## Oog1 (Oogenesin-1), Mus musculus [E9Q5G7]

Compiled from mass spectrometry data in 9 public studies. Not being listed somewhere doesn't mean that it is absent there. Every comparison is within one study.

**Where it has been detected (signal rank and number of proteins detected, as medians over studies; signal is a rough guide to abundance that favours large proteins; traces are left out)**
• MII oocytes	#440 of 5200 (3 studies, 180 to 540)
• late 1-cell embryo	#560 of 5200 (2 studies, 210 to 910)
• late 2-cell embryo	#570 of 5200 (2 studies, 260 to 890)
• 2-cell embryo	#380 of 1800 (2 studies, 340 to 410)
• metaphase II oocytes	#400 of 1600 (1 study)
• 4-cell embryo	#430 of 1700 (4 studies, 300 to 660)
• 1-cell embryo	#470 of 2000 (2 studies, 330 to 600)
• oocytes	#630 of 3600 (3 studies, 400 to 2100)
• 8-cell embryo	#460 of 1900 (4 studies, 290 to 720)
• germinal vesicle oocytes	#910 of 3800 (2 studies, 560 to 1300)
• morula	#610 of 1600 (3 studies, 530 to 1100)
• full-grown oocytes	#1100 of 2200 (1 study)

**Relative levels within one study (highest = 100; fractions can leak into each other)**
• MII oocytes 100, 4-cell embryo 84, 8-cell embryo 72, late 2-cell embryo 67, down to blastocyst 16

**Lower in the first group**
• blastocyst vs full-grown oocyte — blastocysts from C57BL/6J female x PWK/PhJ male mice, cultured in vitro from 8-cell embryos vs full-grown oocytes of C57BL/6J female mice — quantified only in Full-grown oocyte (n=2)